Title: TG 18:0_40:3

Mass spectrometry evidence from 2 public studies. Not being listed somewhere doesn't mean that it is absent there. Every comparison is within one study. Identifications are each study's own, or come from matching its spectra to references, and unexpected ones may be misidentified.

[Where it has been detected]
  liver (Mus musculus)  1 study
  liver tumor (Mus musculus)  1 study

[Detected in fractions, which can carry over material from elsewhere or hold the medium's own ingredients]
  SH-SY5Y cells, endolysosomes (Homo sapiens)  1 study

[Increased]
  high fat diet vs control diet, both PBS injected [liver of adult male C57BL/6N mice]: 6.8-fold (n=4)